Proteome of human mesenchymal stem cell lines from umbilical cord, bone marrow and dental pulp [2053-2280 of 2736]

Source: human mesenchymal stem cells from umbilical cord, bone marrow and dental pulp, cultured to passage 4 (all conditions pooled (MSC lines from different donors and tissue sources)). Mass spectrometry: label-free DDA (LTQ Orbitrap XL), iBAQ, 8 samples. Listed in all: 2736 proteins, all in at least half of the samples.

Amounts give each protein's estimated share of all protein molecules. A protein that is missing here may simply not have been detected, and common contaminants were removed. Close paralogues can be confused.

Gene,Description,Abundance (ppm),Detected in
TGOLN2,Trans-Golgi network integral membrane protein 2,7.5,6/8
MRPL40,Large ribosomal subunit protein mL40,7.5,6/8
RUSF1,RUS family member 1,7.5,7/8
FUBP1,Far upstream element-binding protein 1,7.5,7/8
SAMHD1,Deoxynucleoside triphosphate triphosphohydrolase SAMHD1,7.5,6/8
GSTM2,Glutathione S-transferase Mu 2,7.5,6/8
POLR2E,"DNA-directed RNA polymerases I, II, and III subunit RPABC1",7.5,6/8
PSEN1,Presenilin-1,7.4,8/8
SLC38A7,Sodium-coupled neutral amino acid transporter 7,7.4,4/8
NT5C2,Cytosolic purine 5'-nucleotidase,7.4,7/8
INPP5K,Inositol polyphosphate 5-phosphatase K,7.4,6/8
STRN3,Striatin-3,7.4,5/8
CLIP2,CAP-Gly domain-containing linker protein 2,7.4,5/8
VPS35L,VPS35 endosomal protein-sorting factor-like,7.4,8/8
EARS2,"Nondiscriminating glutamyl-tRNA synthetase EARS2, mitochondrial",7.3,6/8
NSFL1C,NSFL1 cofactor p47,7.3,4/8
GBE1,"1,4-alpha-glucan-branching enzyme",7.3,6/8
AKAP12,A-kinase anchor protein 12,7.3,7/8
COMMD4,COMM domain-containing protein 4,7.2,5/8
RBPMS,RNA-binding protein with multiple splicing,7.2,4/8
SLC41A3,Solute carrier family 41 member 3,7.2,4/8
FKBP15,FK506-binding protein 15,7.2,5/8
EIF2B2,Translation initiation factor eIF2B subunit beta,7.2,7/8
COL18A1,Collagen alpha-1(XVIII) chain,7.1,6/8
SCFD2,Sec1 family domain-containing protein 2,7.1,7/8
DHRSX,Polyprenol dehydrogenase,7.1,8/8
RPP30,Ribonuclease P protein subunit p30,7.1,6/8
SLC38A1,Sodium-coupled neutral amino acid symporter 1,7.1,7/8
TBRG4,FAST kinase domain-containing protein 4,7.1,7/8
GRSF1,G-rich sequence factor 1,7.1,8/8
UACA,Uveal autoantigen with coiled-coil domains and ankyrin repeats,7,8/8
GPR180,Integral membrane protein GPR180,7,6/8
NUMA1,Nuclear mitotic apparatus protein 1,7,8/8
BUD31,Protein BUD31 homolog,7,4/8
MANF,Mesencephalic astrocyte-derived neurotrophic factor,6.9,4/8
POGLUT1,Protein O-glucosyltransferase 1,6.9,8/8
C1QTNF3,Complement C1q tumor necrosis factor-related protein 3,6.9,4/8
ALG3,"Dol-P-Man:Man(5)GlcNAc(2)-PP-Dol alpha-1,3-mannosyltransferase",6.9,6/8
BAG3,BAG family molecular chaperone regulator 3,6.8,8/8
BRI3BP,BRI3-binding protein,6.8,5/8
CASK,Peripheral plasma membrane protein CASK,6.8,8/8
TMTC3,Protein O-mannosyl-transferase TMTC3,6.7,7/8
USP14,Ubiquitin carboxyl-terminal hydrolase 14,6.7,5/8
XPOT,Exportin-T,6.7,8/8
SRPK2,SRSF protein kinase 2,6.7,6/8
PIP4K2B,Phosphatidylinositol 5-phosphate 4-kinase type-2 beta,6.7,6/8
KIAA2013,Uncharacterized protein KIAA2013,6.7,7/8
IGFBP4,Insulin-like growth factor-binding protein 4,6.6,4/8
NOC2L,Nucleolar complex protein 2 homolog,6.6,7/8
CARM1,Histone-arginine methyltransferase CARM1,6.6,6/8
CSNK1D/CSNK1E,Casein kinase I isoform delta,6.6,5/8
MTA2,Metastasis-associated protein MTA2,6.6,5/8
TWF1,Twinfilin-1,6.6,7/8
FXR2,RNA-binding protein FXR2,6.6,6/8
MRPL41,Large ribosomal subunit protein mL41,6.6,4/8
MACF1,Microtubule actin crosslinking factor 1,6.5,8/8
EFEMP1,EGF-containing fibulin-like extracellular matrix protein 1,6.5,6/8
UGGT2,UDP-glucose:glycoprotein glucosyltransferase 2,6.5,8/8
PEA15,Astrocytic phosphoprotein PEA-15,6.5,7/8
CRYZL1,Quinone oxidoreductase-like protein 1,6.5,4/8
CERCAM,Inactive glycosyltransferase 25 family member 3,6.4,8/8
SRRM1,Serine/arginine repetitive matrix protein 1,6.4,7/8
PPIG,Peptidyl-prolyl cis-trans isomerase G,6.3,6/8
KPNA2,Importin subunit alpha-1,6.3,4/8
GTF2I,General transcription factor II-I,6.3,8/8
NFKB1,Nuclear factor NF-kappa-B p105 subunit,6.3,5/8
EIF2B1,Translation initiation factor eIF2B subunit alpha,6.3,5/8
SUGT1,Protein SGT1 homolog,6.3,7/8
FYCO1,FYVE and coiled-coil domain-containing protein 1,6.3,6/8
MICAL2,[F-actin]-monooxygenase MICAL2,6.3,6/8
SYNC,Syncoilin,6.3,5/8
CCDC6,Coiled-coil domain-containing protein 6,6.3,6/8
PEX3,Peroxisomal biogenesis factor 3,6.2,4/8
GPR89B/GPR89A,Golgi pH regulator B,6.2,5/8
TES,Testin,6.2,5/8
PTPN11,Tyrosine-protein phosphatase non-receptor type 11,6.2,8/8
MRPS6,Small ribosomal subunit protein bS6m,6.2,4/8
DPY19L1,Protein C-mannosyl-transferase DPY19L1,6.2,6/8
RAB3GAP2,Rab3 GTPase-activating protein non-catalytic subunit,6.2,8/8
HDAC1,Histone deacetylase 1,6.2,7/8
GPC6,Glypican-6,6.1,4/8
RRP12,RRP12-like protein,6.1,7/8
HEBP1,Heme-binding protein 1,6.1,5/8
SUPV3L1,"ATP-dependent RNA helicase SUPV3L1, mitochondrial",6.1,7/8
PALS2,Protein PALS2,6.1,6/8
IFI35,Interferon-induced 35 kDa protein,6.1,8/8
GOLGA5,Golgin subfamily A member 5,6.1,6/8
TMEM65,Transmembrane protein 65,6.1,4/8
PWP2,Periodic tryptophan protein 2 homolog,6.1,7/8
BCAP29,B-cell receptor-associated protein 29,6,5/8
WASF2,Actin-binding protein WASF2,6,7/8
WDR82,WD repeat-containing protein 82,6,4/8
ARFGAP3,ADP-ribosylation factor GTPase-activating protein 3,5.9,7/8
RCC2,Protein RCC2,5.9,6/8
STK24,Serine/threonine-protein kinase 24,5.9,6/8
ITM2B,Integral membrane protein 2B,5.9,7/8
NHLRC3,NHL repeat-containing protein 3,5.9,6/8
MRTO4,mRNA turnover protein 4 homolog,5.9,5/8
ROCK2,Rho-associated protein kinase 2,5.9,8/8
CMPK1,UMP-CMP kinase,5.9,5/8
CDC5L,Cell division cycle 5-like protein,5.9,6/8
TMEM245,Transmembrane protein 245,5.8,6/8
PGM1,Phosphoglucomutase-1,5.8,7/8
ASPN,Asporin,5.8,5/8
SLC15A4,Solute carrier family 15 member 4,5.8,6/8
TP53BP1,TP53-binding protein 1,5.7,5/8
OS9,Protein OS-9,5.7,6/8
SLC2A3/SLC2A14,"Solute carrier family 2, facilitated glucose transporter member 3",5.7,4/8
ARFRP1,ADP-ribosylation factor-related protein 1,5.7,7/8
NLN,"Neurolysin, mitochondrial",5.7,6/8
DARS2,"Aspartate--tRNA ligase, mitochondrial",5.7,5/8
HDHD5,Haloacid dehalogenase-like hydrolase domain-containing 5,5.7,5/8
SLC2A10,"Solute carrier family 2, facilitated glucose transporter member 10",5.7,7/8
SNTB1,Beta-1-syntrophin,5.6,5/8
NBAS,NBAS subunit of NRZ tethering complex,5.6,8/8
NECTIN2,Nectin-2,5.6,5/8
SMC1A,Structural maintenance of chromosomes protein 1A,5.6,8/8
CDK5,Cyclin-dependent kinase 5,5.6,6/8
CTNNBL1,Beta-catenin-like protein 1,5.6,6/8
DCLK1,Serine/threonine-protein kinase DCLK1,5.6,6/8
SMC3,Structural maintenance of chromosomes protein 3,5.5,7/8
CAST,Calpastatin,5.5,6/8
YME1L1,ATP-dependent zinc metalloprotease YME1L1,5.5,4/8
TEX10,Testis-expressed protein 10,5.5,8/8
COTL1,Coactosin-like protein,5.5,4/8
CKAP5,Cytoskeleton-associated protein 5,5.5,7/8
DTYMK,Thymidylate kinase,5.5,8/8
GOLGA3,Golgin subfamily A member 3,5.5,7/8
PUS1,Pseudouridylate synthase 1 homolog,5.5,6/8
PSME1,Proteasome activator complex subunit 1,5.5,5/8
VPS11,Vacuolar protein sorting-associated protein 11 homolog,5.5,8/8
KPNA1,Importin subunit alpha-5,5.5,8/8
UNC93B1,Protein unc-93 homolog B1,5.4,4/8
I3L4J1,vesicle-fusing ATPase,5.4,6/8
ACIN1,Apoptotic chromatin condensation inducer in the nucleus,5.4,7/8
ELMO2,Engulfment and cell motility protein 2,5.4,6/8
XXYLT1,Xyloside xylosyltransferase 1,5.4,7/8
MIA3,Transport and Golgi organization protein 1 homolog,5.3,7/8
VPS26C,Vacuolar protein sorting-associated protein 26C,5.3,8/8
FNDC3A,Fibronectin type-III domain-containing protein 3A,5.3,7/8
DNAJB1,DnaJ homolog subfamily B member 1,5.3,6/8
DCAF7,DDB1- and CUL4-associated factor 7,5.3,4/8
AMPD2,AMP deaminase 2,5.3,6/8
KRT7,"Keratin, type II cytoskeletal 7",5.3,5/8
HACD2,Very-long-chain (3R)-3-hydroxyacyl-CoA dehydratase 2,5.2,5/8
GRN,Progranulin,5.2,4/8
PEPD,Xaa-Pro dipeptidase,5.2,7/8
PPFIBP1,Liprin-beta-1,5.2,5/8
MINPP1,Multiple inositol polyphosphate phosphatase 1,5.2,6/8
IMPDH1,Inosine-5'-monophosphate dehydrogenase 1,5.2,5/8
TIMM23,Mitochondrial import inner membrane translocase subunit Tim23,5.2,4/8
GAS6,Growth arrest-specific protein 6,5.2,5/8
LYAR,Cell growth-regulating nucleolar protein,5.1,5/8
OPTN,Optineurin,5.1,8/8
TSR1,Pre-rRNA-processing protein TSR1 homolog,5.1,6/8
RAB3GAP1,Rab3 GTPase-activating protein catalytic subunit,5.1,7/8
EIF2B3,Translation initiation factor eIF2B subunit gamma,5.1,6/8
CNTNAP1,Contactin-associated protein 1,5.1,7/8
MMAA,"Methylmalonic aciduria type A protein, mitochondrial",5.1,8/8
NUP133,Nuclear pore complex protein Nup133,5.1,7/8
PDLIM2,PDZ and LIM domain protein 2,5.1,5/8
BAG6,Large proline-rich protein BAG6,5.1,7/8
CHST14,Carbohydrate sulfotransferase 14,5,5/8
HYCC1,Hyccin,5,6/8
SF3A2,Splicing factor 3A subunit 2,5,5/8
FAM91A1,Protein FAM91A1,5,7/8
EXOC1,Exocyst complex component 1,5,8/8
PRPF4,U4/U6 small nuclear ribonucleoprotein Prp4,5,5/8
CDC42BPB,Serine/threonine-protein kinase MRCK beta,5,7/8
ACE,Angiotensin-converting enzyme,5,5/8
MRPL49,Large ribosomal subunit protein mL49,5,4/8
CSTF1,Cleavage stimulation factor subunit 1,5,4/8
EPN1,Epsin-1,5,4/8
WASHC2C/WASHC2A,WASH complex subunit 2C,4.9,8/8
CDV3,Protein CDV3 homolog,4.9,4/8
RFT1,Man(5)GlcNAc(2)-PP-dolichol translocation protein RFT1,4.9,6/8
RABL6,Rab-like protein 6,4.9,7/8
VPS28,Vacuolar protein sorting-associated protein 28 homolog,4.8,4/8
MTRES1,Mitochondrial transcription rescue factor 1,4.8,4/8
VBP1,Prefoldin subunit 3,4.8,7/8
DDX42,ATP-dependent RNA helicase DDX42,4.8,7/8
SEC24B,Protein transport protein Sec24B,4.8,7/8
VPS33A,Vacuolar protein sorting-associated protein 33A,4.8,8/8
NUP37,Nucleoporin Nup37,4.7,6/8
PKD2,Polycystin-2,4.7,6/8
IK,Protein Red,4.7,6/8
GIT2,ARF GTPase-activating protein GIT2,4.7,8/8
WDR12,Ribosome biogenesis protein WDR12,4.7,5/8
USP5,Ubiquitin carboxyl-terminal hydrolase 5,4.7,8/8
DHRS3,Short-chain dehydrogenase/reductase 3,4.7,4/8
ATP6V1F,V-type proton ATPase subunit F,4.7,4/8
EXOG,"Nuclease EXOG, mitochondrial",4.7,5/8
UBXN6,UBX domain-containing protein 6,4.7,4/8
TBL3,Transducin beta-like protein 3,4.7,7/8
FOXRED1,FAD-dependent oxidoreductase domain-containing protein 1,4.6,5/8
ZRANB2,Zinc finger Ran-binding domain-containing protein 2,4.6,4/8
TGFBRAP1,Transforming growth factor-beta receptor-associated protein 1,4.6,8/8
HECTD3,E3 ubiquitin-protein ligase HECTD3,4.6,4/8
TNS3,Tensin-3,4.6,5/8
CSNK1A1/CSNK1A1L,Casein kinase I isoform alpha,4.6,6/8
LANCL2,LanC-like protein 2,4.6,8/8
EXOSC2,Exosome complex component RRP4,4.6,4/8
BABAM1,BRISC and BRCA1-A complex member 1,4.6,4/8
MAN2B2,Epididymis-specific alpha-mannosidase,4.5,6/8
PNN,Pinin,4.5,6/8
ADGRE5,Adhesion G protein-coupled receptor E5,4.5,5/8
UTP4,U3 small nucleolar RNA-associated protein 4 homolog,4.5,5/8
KYAT3,Kynurenine--oxoglutarate transaminase 3,4.5,4/8
MGAT2,"Alpha-1,6-mannosyl-glycoprotein 2-beta-N-acetylglucosaminyltransferase",4.5,5/8
RAB35,Ras-related protein Rab-35,4.5,8/8
SKIC2,Superkiller complex protein 2,4.5,8/8
ADA,Adenosine deaminase,4.5,7/8
PPM1G,Protein phosphatase 1G,4.5,7/8
ATPAF2,ATP synthase mitochondrial F1 complex assembly factor 2,4.5,5/8
MACROD1,ADP-ribose glycohydrolase MACROD1,4.4,5/8
CCDC80,Coiled-coil domain-containing protein 80,4.4,6/8
COL2A1,Collagen alpha-1(II) chain,4.4,5/8
DNM1L,Dynamin-1-like protein,4.4,8/8
RHOT1,Mitochondrial Rho GTPase 1,4.4,6/8
PPP1R18,Phostensin,4.4,6/8
POLR2B,DNA-directed RNA polymerase II subunit RPB2,4.3,8/8
PUM3,Pumilio homolog 3,4.3,7/8
B4DLN1,Mitochondrial dicarboxylate carrier,4.3,4/8
SMARCA5,SWI/SNF-related matrix-associated actin-dependent regulator of chromatin subfamily A member 5,4.3,7/8
COG5,Conserved oligomeric Golgi complex subunit 5,4.3,7/8
ERC1,ELKS/Rab6-interacting/CAST family member 1,4.3,4/8
MIPEP,Mitochondrial intermediate peptidase,4.3,6/8
NPEPPS,Puromycin-sensitive aminopeptidase,4.3,5/8